Rattus norvegicus Zfp394, ATP synthase membrane subunit f

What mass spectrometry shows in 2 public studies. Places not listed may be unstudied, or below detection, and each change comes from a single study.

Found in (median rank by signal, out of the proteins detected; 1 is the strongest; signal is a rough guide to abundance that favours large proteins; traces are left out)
- INS-1E cells | #240 of 10000 (1 study)

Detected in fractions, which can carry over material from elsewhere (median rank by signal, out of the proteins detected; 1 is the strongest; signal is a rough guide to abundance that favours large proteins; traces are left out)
- liver, microsomes | #160 of 5400 (1 study)
- INS-1E cells, nucleus | #410 of 9300 (1 study)

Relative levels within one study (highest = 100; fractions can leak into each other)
- fractions of INS-1E cells: membranes 100, whole 25, nucleus 22, cytoplasm 1

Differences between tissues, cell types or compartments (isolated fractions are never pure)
- Rattus norvegicus INS-1E cells; membrane fraction vs total lysate: 2.7× higher (n=3)